Title: Serine/threonine-protein phosphatase 2A 55 kDa regulatory subunit B gamma isoform (Ppp2r2c) in Rattus norvegicus

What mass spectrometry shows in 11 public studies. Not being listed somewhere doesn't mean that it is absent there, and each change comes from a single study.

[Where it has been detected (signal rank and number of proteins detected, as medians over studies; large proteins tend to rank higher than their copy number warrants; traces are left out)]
medial prefrontal cortex  rank 1800 of 4500 (1 study)
hippocampus  rank 2800 of 4800 (5 studies, 1700 to 4800)
cerebral cortex  rank 2700 of 3900 (1 study)
spinal cord  rank 3600 of 6000 (2 studies, 3300 to 3900)
nucleus accumbens  rank 3700 of 5900 (2 studies, 2900 to 4600)
frontal cortex  rank 4200 of 6700 (1 study)
INS-1E cells  rank 5900 of 10000 (1 study)

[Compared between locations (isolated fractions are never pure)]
cytoplasm vs total lysate [Rattus norvegicus INS-1E cells]: 1.5-fold higher (n=3)